Title: Saccharomyces cerevisiae Small ribosomal subunit protein uS4B (RPS9B)

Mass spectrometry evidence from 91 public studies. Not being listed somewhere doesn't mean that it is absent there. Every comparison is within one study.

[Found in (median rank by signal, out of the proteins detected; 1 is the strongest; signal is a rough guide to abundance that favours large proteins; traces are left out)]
cultured cells  rank 110 of 3000 (77 studies, middle half 56 to 410)
meiotic cells  rank 110 of 2600 (1 study)
colonies  rank 300 of 2500 (1 study)

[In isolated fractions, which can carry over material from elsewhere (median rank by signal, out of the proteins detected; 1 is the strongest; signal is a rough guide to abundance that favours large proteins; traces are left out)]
cultured cells, nucleus  rank 20 of 3400 (1 study)
cultured cells, 78,000 g pellet  rank 63 of 2800 (1 study)
cultured cells, insoluble fraction  rank 72 of 3000 (2 studies, 40 to 100)
cultured cells, 24,000 g pellet  rank 81 of 3400 (1 study)
cultured cells, soluble fraction  rank 66 of 2200 (4 studies, 29 to 330)
cultured cells, chromatin  rank 94 of 4300 (2 studies, 43 to 140)
cultured cells, 12,000 g pellet  rank 88 of 3600 (1 study)
cultured cells, cytosol  rank 86 of 2600 (1 study)
cultured cells, 1,000 g pellet  rank 110 of 3900 (1 study)
cultured cells, pellet fraction (high molecular weight complexes)  rank 59 of 830 (1 study)
cultured cells, 6,000 g pellet  rank 130 of 4000 (1 study)
cultured cells, ribosomes  rank 96 of 1900 (1 study)
cultured cells, 3,000 g pellet  rank 150 of 3900 (1 study)
cultured cells, polysome fraction F3  rank 90 of 840 (1 study)
cultured cells, polysome fraction F2 (disomes)  rank 100 of 920 (1 study)
cultured cells, heavy polysome fraction F5  rank 90 of 680 (1 study)
cultured cells, mitochondria  rank 190 of 2800 (3 studies, 180 to 660)
cultured cells, polysome fraction F4  rank 110 of 810 (1 study)
cultured cells, monosome fraction F1  rank 140 of 1000 (1 study)
cultured cells, vacuolar membrane  rank 500 of 2600 (1 study)

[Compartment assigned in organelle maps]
ribosome  yeast cells

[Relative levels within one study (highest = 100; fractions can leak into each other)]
fractions of cultured cells: 100 kDa filter retentate 100, 50 kDa filter retentate 3, 30 kDa filter retentate 1
fractions of cultured cells: 78,000 g pellet 100, 24,000 g pellet 35, cytosol 33, 12,000 g pellet 19, down to 6,000 g pellet 12

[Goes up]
Saccharomyces cerevisiae chemostat cultures at dilution rate 0.2 per hour | nitrogen limitation (C/N 30) vs carbon limitation | 2.1× (n=2)
Saccharomyces cerevisiae chemostat cultures at dilution rate 0.2 per hour | nitrogen limitation (C/N 50) vs carbon limitation | 2.6× (n=2)
Saccharomyces cerevisiae chemostat cultures at dilution rate 0.2 per hour | nitrogen limitation (C/N 115) vs carbon limitation | 2.9× (n=2)
chromatin fraction of alpha-factor G1-arrested Saccharomyces cerevisiae cells | Zeocin vs untreated, in wild-type cells | 1.3× (n=3)
sucrose gradient fractions of formaldehyde-crosslinked cytoplasmic extracts from Saccharomyces cerevisiae BY4741 cells | 10 mM 3-AT (15 min) vs untreated, monosome fraction | 4.3× (n=4)

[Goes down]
wild-type Saccharomyces cerevisiae cells grown in SCD medium | tunicamycin (4 h) vs untreated | 2× (n=4)
wild-type Saccharomyces cerevisiae cells grown in SCD medium | tunicamycin (4 h) vs untreated, in rpn4 deletion cells | 1.6× (n=4)
soluble fraction of Saccharomyces cerevisiae cultures | 37 °C for 30 min then recovery at 25 °C vs 25 °C | 2.4× (n=3)
soluble fraction of Saccharomyces cerevisiae cultures | 42 °C for 30 min then recovery at 25 °C vs 25 °C | 1.9× (n=3)
Saccharomyces cerevisiae cells | 42 °C for 60 min vs 25 °C, wild type | 1.6× (n=3)
Saccharomyces cerevisiae cells | 42 °C for 60 min vs 25 °C, Hsf1-depleted Msn2/4-deleted cells | 1.9× (n=3)
Saccharomyces cerevisiae cells | 37 °C for 60 min vs 25 °C, Hsf1-depleted Msn2/4-deleted cells | 1.6× (n=3)
Saccharomyces cerevisiae cells | Hsf1 depletion with Msn2/Msn4 deletion vs wild type, at 37 °C for 60 min | 1.9× (n=3)
diploid SK1 budding yeast cells | 10 h vs 0 h in sporulation medium | 1.6× (n=3)
clarified lysate of Saccharomyces cerevisiae BY4742 cells from log-phase culture | desiccated and rehydrated soluble fraction vs total lysate | 1.6× (n=3)
whole-cell homogenate of Saccharomyces cerevisiae (strain SSY122) cells grown in SCD medium | 8 mM DTT (2 h) vs untreated | 1.7× (n=3)

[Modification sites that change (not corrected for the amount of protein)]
S152 phosphorylation (P05755): Saccharomyces cerevisiae BY4741 cells | starvation vs exponential growth | 2.9× lower (n=2)
S162 phosphorylation (P05755): Saccharomyces cerevisiae cells grown in SD medium | 8 days of starvation vs exponential growth, both untreated | quantified only in day 8 untreated (n=3)
S162 phosphorylation (P05755): Saccharomyces cerevisiae BY4741 cells | starvation vs exponential growth | 4.8× lower (n=2)
S184 phosphorylation (P05755): Saccharomyces cerevisiae BY4741 cells | starvation vs exponential growth | 2.2× lower (n=2)